Asap1 (Arf-GAP with SH3 domain, ANK repeat and PH domain-containing protein 1), Rattus norvegicus

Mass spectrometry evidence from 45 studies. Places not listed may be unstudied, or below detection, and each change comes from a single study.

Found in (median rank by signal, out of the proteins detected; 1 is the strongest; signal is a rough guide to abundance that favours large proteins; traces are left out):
• lateral septum [rank 580 of 3800 (1 study)]
• frontal cortex [rank 920 of 5800 (2 studies, 670 to 1200)]
• spinal cord [rank 1300 of 5500 (4 studies, 630 to 2000)]
• nucleus accumbens [rank 1400 of 5900 (2 studies, 1000 to 1700)]
• medial prefrontal cortex [rank 1200 of 4500 (1 study)]
• neocortex [rank 1300 of 3300 (1 study)]
• neurointermediate lobe of pituitary [rank 1900 of 7400 (2 studies, 1600 to 2300)]
• INS-1E cells [rank 1900 of 6300 (2 studies, 1100 to 2700)]
• cerebral cortex [rank 1600 of 3900 (1 study)]
• hippocampus [rank 1700 of 4600 (8 studies, middle half 1600 to 2000)]
• INS-1 832/13 cells [rank 1500 of 3200 (1 study)]
• NR8383 cells [rank 2100 of 6000 (1 study)]
• brain [rank 1600 of 3300 (8 studies, middle half 1300 to 1900)]
• INS-1 cells [rank 2100 of 5000 (1 study)]
• spleen [rank 1500 of 2600 (1 study)]
• trigeminal ganglion [rank 2200 of 4800 (1 study)]
• cerebellar white matter [rank 2300 of 4900 (1 study)]
• bone marrow mesenchymal stromal cells [rank 2800 of 7300 (1 study)]
• oligodendrocyte precursor cells [rank 2100 of 3400 (1 study)]
• cerebellum molecular layer [rank 2700 of 5100 (1 study)]
• liver [rank 2400 of 3500 (1 study)]
• cortical neurons [rank 2900 of 4700 (1 study)]
• primitive heart tube [rank 3700 of 7100 (1 study)]
• medial amygdala [rank 3000 of 4500 (1 study)]
• cardiomyocytes [rank 3500 of 5500 (1 study)]
• kidney [rank 5000 of 7600 (2 studies, 4600 to 5400)]

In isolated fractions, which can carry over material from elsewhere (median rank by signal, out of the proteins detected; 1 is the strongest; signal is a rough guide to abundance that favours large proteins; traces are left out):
• frontal cortex, synaptosomes [rank 750 of 6700 (1 study)]
• INS-1E cells, cytoplasm [rank 1300 of 6800 (1 study)]

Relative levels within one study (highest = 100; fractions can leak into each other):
• fractions of INS-1E cells: cytoplasm 100, whole 33, membranes 14, nucleus 7

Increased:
• Tbx18 transduction vs GFP transduction — neonatal rat ventricular myocytes in culture — 1.4-fold (n=5)

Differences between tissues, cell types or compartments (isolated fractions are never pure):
• synaptic vesicle fraction vs synaptosome fraction — Rattus norvegicus brain — 3-fold lower (n=3)
• cytoplasm vs total lysate — Rattus norvegicus INS-1E cells — 2.2-fold higher (n=3)
• membrane fraction vs total lysate — Rattus norvegicus INS-1E cells — 2.6-fold lower (n=3)
• nucleus vs total lysate — Rattus norvegicus INS-1E cells — 4.4-fold lower (n=3)
• liver vs brain — Rattus norvegicus — 6.6-fold lower (n=8, technical repeats)

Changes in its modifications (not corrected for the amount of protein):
• S1042 phosphorylation (Q1AAU6): thapsigargin vs untreated — differentiated rat L6 myotubes — 1.6-fold lower (n=4)
• S1042 phosphorylation (Q1AAU6): hyperosmotic stress vs untreated — differentiated rat L6 myotubes — 1.7-fold higher (n=3)
• S851 and/or S855 phosphorylation (Q1AAU6): hyperosmotic stress vs untreated — differentiated rat L6 myotubes — 2.6-fold higher (n=3)